Parvalbumin alpha (Pvalb), Rattus norvegicus

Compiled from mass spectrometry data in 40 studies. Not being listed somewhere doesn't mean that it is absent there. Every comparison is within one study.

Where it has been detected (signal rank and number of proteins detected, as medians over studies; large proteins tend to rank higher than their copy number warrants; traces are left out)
  skeletal muscle | no. 7 of 2600 (2 studies, 3 to 11)
  gastrocnemius muscle | no. 16 of 400 (1 study)
  muscle | no. 34 of 1400 (1 study)
  tibialis anterior muscle | no. 25 of 640 (1 study)
  cerebellar white matter | no. 90 of 4900 (1 study)
  plantaris muscle | no. 67 of 1100 (1 study)
  cerebellum molecular layer | no. 180 of 5100 (1 study)
  brain | no. 330 of 3200 (6 studies, 110 to 730)
  urine | no. 280 of 1900 (1 study)
  cerebral cortex | no. 410 of 3900 (1 study)
  medial prefrontal cortex | no. 550 of 4500 (1 study)
  trigeminal ganglion | no. 570 of 4800 (1 study)
  cochlea | no. 370 of 2000 (1 study)
  neocortex | no. 500 of 3300 (1 study)
  cerebrospinal fluid | no. 280 of 990 (1 study)
  thymus | no. 570 of 3800 (1 study)
  blood plasma | no. 240 of 670 (2 studies, 130 to 350)
  frontal cortex | no. 730 of 5800 (2 studies, 330 to 1100)
  spinal cord | no. 920 of 5500 (4 studies, 300 to 2500)
  hippocampus | no. 1000 of 4400 (9 studies, middle half 660 to 1300)
  visual cortex | no. 840 of 1900 (1 study)
  nucleus accumbens | no. 2000 of 5900 (2 studies, 1100 to 2900)
  neurointermediate lobe of pituitary | no. 2400 of 7400 (2 studies)
  lateral septum | no. 1900 of 3800 (1 study)
  kidney | no. 3300 of 7600 (2 studies, 2800 to 3800)

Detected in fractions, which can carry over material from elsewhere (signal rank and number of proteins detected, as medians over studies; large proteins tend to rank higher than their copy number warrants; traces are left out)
  urine, extracellular vesicles | no. 70 of 410 (1 study)
  frontal cortex, synaptosomes | no. 1600 of 6700 (1 study)

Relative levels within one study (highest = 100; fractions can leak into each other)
  skeletal muscle 100, brain 1, liver 1, lung 1
  skeletal muscle 100, lung 1, testis 1

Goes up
  angiotumoroids of primary rat breast tumor cells co-cultured with adipose-derived microvascular fragments in low-attachment culture vs spheroids of primary rat breast tumor cells grown in low-attachment culture; angiotumoroid (tumor cells plus microvascular fragments) vs tumor cell spheroid: quantified only in Angiotumoroid (n=4)

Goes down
  right cerebral cortex of adult rats; MCAO with 14 days reperfusion vs sham: 1.7× (n=4)

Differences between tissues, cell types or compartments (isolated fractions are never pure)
  Rattus norvegicus; brain vs liver: quantified only in brain (n=3)
  Rattus norvegicus; liver vs brain: 4.1× lower (n=8, technical repeats)
  Rattus norvegicus; skeletal muscle vs heart: 1600× higher (n=8, technical repeats)